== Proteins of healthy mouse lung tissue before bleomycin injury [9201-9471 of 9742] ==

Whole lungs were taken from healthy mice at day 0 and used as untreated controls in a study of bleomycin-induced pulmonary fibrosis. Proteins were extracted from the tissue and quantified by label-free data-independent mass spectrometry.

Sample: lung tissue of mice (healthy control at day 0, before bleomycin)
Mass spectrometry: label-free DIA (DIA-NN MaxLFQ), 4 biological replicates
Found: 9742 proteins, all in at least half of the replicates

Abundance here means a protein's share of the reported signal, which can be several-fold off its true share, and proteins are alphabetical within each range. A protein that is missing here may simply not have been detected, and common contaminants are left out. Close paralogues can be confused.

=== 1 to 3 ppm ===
4930453N24Rik (Dense incisors) [Q9DCQ5]; 4930562C15Rik (Uncharacterized protein) [Q9CTW9]; A2ml1 (Alpha-2-macroglobulin-like protein 1) [Q3UU35]; Abcg3 (ATP-binding cassette sub-family G member 3) [Q99P81]; Abt1 (Activator of basal transcription 1) [Q9QYL7]; Adamts8 (A disintegrin and metalloproteinase with thrombospondin motifs 8) [P57110]; Adgra3 (Adhesion G protein-coupled receptor A3) [Q7TT36]; Aggf1 (Angiogenic factor with G patch and FHA domains 1) [Q7TN31]; Ago4 (Protein argonaute-4) [Q8CJF8]; Akap6 (A kinase (PRKA) anchor protein 6) [E9Q9K8]; Akr1c6 (Estradiol 17 beta-dehydrogenase 5) [P70694]; Alas2 (5-aminolevulinate synthase, erythroid-specific, mitochondrial) [P08680]; Aldh1a3 (Retinaldehyde dehydrogenase 3) [Q9JHW9]; Ankrd1 (Ankyrin repeat domain-containing protein 1) [Q9CR42]; Ankrd49 (Ankyrin repeat domain-containing protein 49) [Q8VE42]; Anln (Anillin) [Q8K298]; Arhgap8 (Rho GTPase-activating protein 8) [Q9CXP4]; Armcx5 (Armadillo repeat-containing X-linked protein 5) [Q3UZB0]; Asb3 (Ankyrin repeat and SOCS box protein 3) [Q9WV72]; Astn2 (Astrotactin-2) [Q80Z10]; Bag4 (BAG family molecular chaperone regulator 4) [Q8CI61]; Bcl3 (B-cell lymphoma 3 protein homolog) [Q9Z2F6]; Bcl7a (B-cell CLL/lymphoma 7 protein family member A) [Q9CXE2]; Bdp1 (Transcription factor TFIIIB component B'' homolog) [Q571C7].
Bhmt (Betaine--homocysteine S-methyltransferase 1) [O35490]; Blzf1 (Golgin-45) [Q8R2X8]; Bpifb9b (BPI fold containing family B, member 9B) [A2AJD1]; C3ar1 (C3a anaphylatoxin chemotactic receptor) [O09047]; Cabcoco1 (Ciliary-associated calcium-binding coiled-coil protein 1) [Q8CDT7]; Cacna1d (Voltage-dependent L-type calcium channel subunit alpha-1D) [Q99246]; Cacnb1 (Voltage-dependent L-type calcium channel subunit beta-1) [Q8R3Z5]; Camk1d (Calcium/calmodulin-dependent protein kinase type 1D) [Q8BW96]; Caps2 (Calcyphosin-2) [Q8BUG5]; Ccbe1 (Collagen and calcium-binding EGF domain-containing protein 1) [Q3MI99]; Ccdc120 (Coiled-coil domain-containing protein 120) [A2AEV7]; Ccdc146 (Coiled-coil domain-containing protein 146) [E9Q9F7]; Ccdc71 (Coiled-coil domain-containing protein 71) [Q8VEG0]; Ccdc78 (Coiled-coil domain-containing protein 78) [D3Z5T1]; Cdc42ep5 (Cdc42 effector protein 5) [Q9Z0X0]; Cdh3 (Cadherin-3) [P10287]; Cdon (Cell adhesion molecule-related/down-regulated by oncogenes) [Q32MD9]; Cela1 (Chymotrypsin-like elastase family member 1) [Q91X79]; Cep55 (Centrosomal protein of 55 kDa) [Q8BT07]; Cfap46 (Cilia and flagella associated protein 46) [E9Q2C0]; Cfap90 (Cilia- and flagella-associated protein 90) [Q9DAR0]; Chac2 (Putative glutathione-specific gamma-glutamylcyclotransferase 2) [Q9CQG1]; Chmp4c (Charged multivesicular body protein 4c) [Q9D7F7]; Chst15 (Carbohydrate sulfotransferase 15) [Q91XQ5].
Cit (Citron Rho-interacting kinase) [P49025]; Cln3 (Battenin) [Q61124]; Col13a1 (Collagen alpha-1(XIII) chain) [Q9R1N9]; Col8a1 (Collagen alpha-1(VIII) chain) [Q00780]; Comp (Cartilage oligomeric matrix protein) [Q9R0G6]; Cpeb3 (Cytoplasmic polyadenylation element-binding protein 3) [Q7TN99]; Cpt1c (Palmitoyl thioesterase CPT1C) [Q8BGD5]; Crim1 (Cysteine-rich motor neuron 1 protein) [Q9JLL0]; Cyb561 (Transmembrane ascorbate-dependent reductase CYB561) [Q60720]; Cytip (Cytohesin-interacting protein) [Q91VY6]; Dcbld1 (Discoidin, CUB and LCCL domain-containing protein 1) [Q9D4J3]; Ddx49 (Probable ATP-dependent RNA helicase DDX49) [Q4FZF3]; Dennd1c (DENN domain-containing protein 1C) [Q8CFK6]; Dgcr2 (Integral membrane protein DGCR2/IDD) [P98154]; Dipk1b (Divergent protein kinase domain 1B) [Q99ML4]; Dmac2 (Distal membrane-arm assembly complex protein 2) [Q9D7K5]; Dnph1 (5-hydroxymethyl-dUMP N-hydrolase) [Q80VJ3]; Dusp6 (Dual specificity protein phosphatase 6) [Q9DBB1]; Ear6 (Ear6 protein) [Q923L7]; Ebf1 (Transcription factor COE1) [Q07802]; Efs (Embryonal Fyn-associated substrate) [Q64355]; Egfbp2/Klk1b26 (Epidermal growth factor-binding protein type B) [P36368]; Elapor2 (Endosome/lysosome-associated apoptosis and autophagy regulator family member 2) [Q3UZV7]; Elk3 (ETS domain-containing protein Elk-3) [P41971].
Eno2 (Gamma-enolase) [P17183]; Epha3 (Ephrin type-A receptor 3) [P29319]; Ephb2 (Ephrin type-B receptor 2) [P54763]; Ercc6 (DNA excision repair protein ERCC-6) [F8VPZ5]; Eva1c (Protein eva-1 homolog C) [P58659]; Fam234b (Protein FAM234B) [Q8BYI8]; Fam53b (Protein FAM53B) [Q8BGR5]; Fbxo2 (F-box only protein 2) [Q80UW2]; Fgl1 (Fibrinogen-like protein 1) [Q71KU9]; Fhdc1 (FH2 domain-containing protein 1) [Q3ULZ2]; Flrt2 (Leucine-rich repeat transmembrane protein FLRT2) [Q8BLU0]; Fsip1 (Fibrous sheath-interacting protein 1) [Q9D3V5]; Fundc1 (FUN14 domain-containing protein 1) [Q9DB70]; Gcnt2 (Glucosaminyl (N-acetyl) transferase 2, I-branching enzyme) [Q7TPQ8]; Ggnbp2 (Gametogenetin-binding protein 2) [Q5SV77]; Gm5938 (Odorant binding protein 6) [A0A0D3M046]; Gm973 (Predicted gene 973) [E9Q295]; Gpbp1 (Vasculin) [Q6NXH3]; Gramd2b (GRAM domain-containing protein 2B) [Q6PEM6]; Grip1 (Glutamate receptor-interacting protein 1) [Q925T6]; Gtf3c6 (General transcription factor 3C polypeptide 6) [Q9D8P7]; Hlx (H2.0-like homeobox protein) [Q61670]; Homer2 (Homer protein homolog 2) [Q9QWW1]; Hpcal4 (Hippocalcin-like protein 4) [Q8BGZ1].
Ighv8-8 (Immunoglobulin heavy variable 8-8) [A0A0A6YXQ0]; Igkv4-53 (Immunoglobulin kappa variable 4-53) [A0A075B677]; Igkv6-32 (Immunoglobulin kappa variable 6-32) [A0A140T8N9]; Inpp4b (Type II inositol 3,4-bisphosphate 4-phosphatase) [Q6P1Y8]; Iqcg (Dynein regulatory complex protein 9) [Q80W32]; Irf4 (Interferon regulatory factor 4) [Q64287]; Kansl2 (KAT8 regulatory NSL complex subunit 2) [Q8BQR4]; Kbtbd7 (Kelch repeat and BTB (POZ) domain containing 7) [G5E8C2]; Kcnj2 (Inward rectifier potassium channel 2) [P35561]; Kdm4b (Lysine-specific demethylase 4B) [Q91VY5]; Kif21b (Kinesin-like protein KIF21B) [Q9QXL1]; Kif22 (Kinesin-like protein KIF22) [Q3V300]; Klf2 (Krueppel-like factor 2) [Q60843]; Klk1b8 (Kallikrein 1-related peptidase b8) [P07628]; Kmt2e (Inactive histone-lysine N-methyltransferase 2E) [Q3UG20]; L3mbtl2 (Lethal(3)malignant brain tumor-like protein 2) [P59178]; Lancl3 (LanC-like protein 3) [Q8CD19]; Lck (Proto-oncogene tyrosine-protein kinase LCK) [P06240]; Leng9 (Leukocyte receptor cluster member 9) [Q8BTN6]; Lrif1 (Ligand-dependent nuclear receptor-interacting factor 1) [Q8CDD9]; Lrrc49 (Leucine-rich repeat-containing protein 49) [Q91YK0]; Lurap1 (Leucine rich adaptor protein 1) [Q9D6I9]; Magee1 (Melanoma-associated antigen E1) [Q6PCZ4]; Maml2 (Mastermind like transcriptional coactivator 2) [F6U238].
Maml3 (Mastermind like transcriptional coactivator 3) [D4QGC2]; Map9 (Microtubule-associated protein 9) [Q3TRR0]; Mbtps1 (Membrane-bound transcription factor site-1 protease) [Q9WTZ2]; Mcub (Calcium uniporter regulatory subunit MCUb, mitochondrial) [Q810S1]; Meaf6 (Chromatin modification-related protein MEAF6) [Q2VPQ9]; Med27 (Mediator of RNA polymerase II transcription subunit 27) [Q9DB40]; Metap1d (Methionine aminopeptidase 1D, mitochondrial) [Q9CPW9]; Mfsd2b (Sphingosine-1-phosphate transporter MFSD2B) [Q3T9M1]; Mkrn1 (E3 ubiquitin-protein ligase makorin-1) [Q9QXP6]; Mlc1 (Membrane protein MLC1) [Q8VHK5]; Mmp25 (Matrix metalloproteinase-25) [Q3U435]; Mpped2 (Metallophosphoesterase MPPED2) [Q9CZJ0]; Mrm3 (rRNA methyltransferase 3, mitochondrial) [Q5ND52]; Mtnd1 (NADH-ubiquinone oxidoreductase chain 1) [P03888]; Myh13 (Myosin, heavy polypeptide 13, skeletal muscle) [B1AR69]; Naa40 (N-alpha-acetyltransferase 40) [Q8VE10]; Nacad (NAC-alpha domain-containing protein 1) [Q5SWP3]; Nanp (N-acylneuraminate-9-phosphatase) [Q9CPT3]; Nav3 (Neuron navigator 3) [Q80TN7]; Ncaph2 (Condensin-2 complex subunit H2) [Q8BSP2]; Ndc80 (Kinetochore protein NDC80 homolog) [Q9D0F1]; Ndst2 (Bifunctional heparan sulfate N-deacetylase/N-sulfotransferase 2) [P52850]; Nek5 (Serine/threonine-protein kinase Nek5) [Q7TSC3]; Nfya (Nuclear transcription factor Y subunit alpha) [P23708].
Npat (Protein NPAT) [Q8BMA5]; Nrg1 (Pro-neuregulin-1, membrane-bound isoform) [Q6DR98]; Ntrk2 (BDNF/NT-3 growth factors receptor) [P15209]; Nxpe4 (NXPE family member 4) [Q52KP5]; Obp1b (Odorant-binding protein 1b) [A2AEP0]; Pank1 (Pantothenate kinase 1) [Q8K4K6]; Papolg (Poly(A) polymerase gamma) [Q6PCL9]; Pbk (Lymphokine-activated killer T-cell-originated protein kinase) [Q9JJ78]; Pcgf6 (Polycomb group RING finger protein 6) [Q99NA9]; Pcsk5 (Proprotein convertase subtilisin/kexin type 5) [Q04592]; Pde4b (Phosphodiesterase) [B1AWC8]; Pex11g (Peroxisomal membrane protein 11C) [Q6P6M5]; Phldb3 (Pleckstrin homology like domain, family B, member 3) [E9QAF4]; Piezo2 (Piezo-type mechanosensitive ion channel component 2) [Q8CD54]; Pilra (Paired immunoglobulin-like type 2 receptor alpha) [Q2YFS3]; Pinx1 (PIN2/TERF1-interacting telomerase inhibitor 1) [Q9CZX5]; Plch2 (1-phosphatidylinositol 4,5-bisphosphate phosphodiesterase eta-2) [A2AP18]; Pno1 (RNA-binding protein PNO1) [Q9CPS7]; Prdm10 (PR domain zinc finger protein 10) [Q3UTQ7]; Prkab2 (5'-AMP-activated protein kinase subunit beta-2) [Q6PAM0]; Psd4 (PH and SEC7 domain-containing protein 4) [Q8BLR5]; Pstpip2 (Proline-serine-threonine phosphatase-interacting protein 2) [Q99M15]; Ptov1 (Prostate tumor-overexpressed gene 1 protein homolog) [Q91VU8]; Ptpdc1 (Protein tyrosine phosphatase domain-containing protein 1) [Q6NZK8].
Q3U6N9 (UPF0488 protein C8orf33 homolog); Q8BGN9 (Required for drug-induced death protein 1); Qpct (Glutaminyl-peptide cyclotransferase) [Q9CYK2]; Qser1 (Glutamine and serine-rich protein 1) [A0A338P6K9]; Rc3h2 (Roquin-2) [P0C090]; Rest (RE1-silencing transcription factor) [Q8VIG1]; Rfxap (Regulatory factor X-associated protein) [Q8VCG9]; Rlf (Rearranged L-myc fusion sequence) [A2A7F4]; Rnd3 (Rho-related GTP-binding protein RhoE) [P61588]; Rnf145 (RING finger protein 145) [Q5SWK7]; Rnf19a (E3 ubiquitin-protein ligase RNF19A) [P50636]; Rnf26 (E3 ubiquitin-protein ligase RNF26) [Q8BUH7]; Rsph14 (Radial spoke head 14 homolog) [Q9D3W1]; Rubcn (Run domain Beclin-1-interacting and cysteine-rich domain-containing protein) [Q80U62]; Rundc1 (RUN domain-containing protein 1) [Q0VDN7]; Rusc1 (AP-4 complex accessory subunit RUSC1) [Q8BG26]; Sema3d (Semaphorin-3D) [Q8BH34]; Senp8 (Sentrin-specific protease 8) [Q9D2Z4]; Septin3 (Neuronal-specific septin-3) [Q9Z1S5]; Serac1 (Protein SERAC1) [Q3U213]; Sfrp1 (Secreted frizzled-related protein 1) [Q8C4U3]; Sh2b3 (SH2B adapter protein 3) [O09039]; Six5 (Homeobox protein SIX5) [P70178]; Ski (Ski oncogene) [Q60698].
Slamf6 (SLAM family member 6) [Q9ET39]; Slc25a30 (Kidney mitochondrial carrier protein 1) [Q9CR58]; Slc36a2 (Proton-coupled amino acid transporter 2) [Q8BHK3]; Slc4a8 (Electroneutral sodium bicarbonate exchanger 1) [Q8JZR6]; Slc52a2 (Solute carrier family 52, riboflavin transporter, member 2) [Q9D8F3]; Slfn9 (Schlafen family member 9) [B1ARD6]; Smarca1 (SWI/SNF-related matrix-associated actin-dependent regulator of chromatin subfamily A member 1) [Q6PGB8]; Smoc2 (SPARC-related modular calcium-binding protein 2) [Q8CD91]; Smpd3 (Sphingomyelin phosphodiesterase 3) [Q9JJY3]; Snap91 (Clathrin coat assembly protein AP180) [Q61548]; Spata7 (Spermatogenesis-associated protein 7 homolog) [Q80VP2]; Spint1 (Kunitz-type protease inhibitor 1) [Q9R097]; Sppl2b (Signal peptide peptidase-like 2B) [Q3TD49]; Spry2 (Protein sprouty homolog 2) [Q9QXV8]; Srgap3 (SLIT-ROBO Rho GTPase-activating protein 3) [Q812A2]; Surf2 (Surfeit locus protein 2) [P09926]; Svip (Small VCP/p97-interacting protein) [Q3UZP4]; Syt5 (Synaptotagmin-5) [Q9R0N5]; Tab3 (TGF-beta-activated kinase 1 and MAP3K7-binding protein 3) [Q571K4]; Tatdn2 (TatD DNase domain containing 2) [B7ZNL9]; Tceal5 (Transcription elongation factor A protein-like 5) [Q8CCT4]; Tcf3 (Transcription factor E2-alpha) [P15806]; Tec (Tyrosine-protein kinase Tec) [P24604]; Tent2 (Poly(A) RNA polymerase GLD2) [Q91YI6].
Terf1 (Telomeric repeat-binding factor 1) [P70371]; Tesk1 (Dual specificity testis-specific protein kinase 1) [O70146]; Thrsp (Thyroid hormone-inducible hepatic protein) [Q62264]; Tlr7 (Toll-like receptor 7) [P58681]; Tmem106a (Transmembrane protein 106A) [Q8VC04]; Tmem134 (Transmembrane protein 134) [Q8R0J4]; Tnfrsf19 (Tumor necrosis factor receptor superfamily member 19) [Q9JLL3]; Tnfrsf1b (Tumor necrosis factor receptor superfamily member 1B) [P25119]; Tnni1 (Troponin I, slow skeletal muscle) [Q9WUZ5]; Togaram1 (TOG array regulator of axonemal microtubules protein 1) [Q6A070]; Togaram2 (TOG array regulator of axonemal microtubules protein 2) [Q3TYG6]; Tpcn2 (Two pore channel protein 2) [Q8BWC0]; Trbc1 (T cell receptor beta, constant region 1) [A0A075B5J4]; Trpc4ap (Short transient receptor potential channel 4-associated protein) [Q9JLV2]; Tspyl4 (Testis-specific Y-encoded-like protein 4) [Q8VD63]; Ttc19 (Tetratricopeptide repeat protein 19, mitochondrial) [Q8CC21]; Ttc23 (Tetratricopeptide repeat protein 23) [Q8CHY7]; Ttc8 (Tetratricopeptide repeat protein 8) [Q8VD72]; Txndc16 (Thioredoxin domain-containing protein 16) [Q7TN22]; Ube3d (E3 ubiquitin-protein ligase E3D) [Q8BX13]; Ucp1 (Mitochondrial brown fat uncoupling protein 1) [P12242]; Unc5c (Netrin receptor UNC5C) [O08747]; Unkl (Putative E3 ubiquitin-protein ligase UNKL) [Q5FWH2]; Usb1 (U6 snRNA phosphodiesterase 1) [Q91W78].
Usp36 (Ubiquitin carboxyl-terminal hydrolase 36) [B1AQJ2]; Wdr62 (WD repeat-containing protein 62) [Q3U3T8]; Zbtb17 (Zinc finger and BTB domain-containing protein 17) [Q60821]; Zbtb33 (Transcriptional regulator Kaiso) [Q8BN78]; Zbtb43 (Zinc finger and BTB domain-containing protein 43) [Q9DAI4]; Zbtb46 (Zinc finger and BTB domain-containing protein 46) [Q8BID6]; Zc3hav1l (Zinc finger CCCH-type antiviral protein 1-like) [Q8BFR1]; Zfp715 (Zinc finger protein 715) [G3X9T1]; Zfp84 (Uncharacterized protein) [Q3ULL7]; Zfp953 (E130120F12Rik protein) [B9EIY4]; Zmym1 (Zinc finger, MYM domain containing 1) [Q3TJB1]; Zmynd12 (Zinc finger, MYND domain containing 12) [A2BGJ5]; Znf131 (Zinc finger protein 131) [Q8K3J5]; Znf335 (Zinc finger protein 335) [A2A5K6]; Znf513 (Zinc finger protein 513) [Q6PD29]; Znf524 (Zinc finger protein 524) [Q9D0B1]; Znf639 (Zinc finger protein 639) [Q99KZ6]; Znf827 (Zinc finger protein 827) [Q505G8]; Znhit2 (Zinc finger HIT domain-containing protein 2) [Q9QY66]; Znrd2 (Protein ZNRD2) [P56873].

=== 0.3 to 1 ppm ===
Asnsd1 (Asparagine synthetase domain-containing protein 1) [Q8BFS9]; Bpifb9a (Vomeromodulin) [Q80XI7]; Eva1b (Protein eva-1 homolog B) [Q8K2Y3]; Fam149b1 (Primary cilium assembly protein FAM149B1) [Q6NSV7]; Gnptg (N-acetylglucosamine-1-phosphotransferase subunit gamma) [Q6S5C2]; Hspb3 (Heat shock protein beta-3) [Q9QZ57]; Map3k8 (Mitogen-activated protein kinase kinase kinase 8) [Q07174]; Mettl21A (Protein N-lysine methyltransferase METTL21A) [Q9CQL0]; Mllt6 (MLLT6) [Q8VHB4]; Rsc1a1 (Regulatory solute carrier protein family 1 member 1) [Q9ER99]; Usp28 (Ubiquitin carboxyl-terminal hydrolase 28) [Q5I043].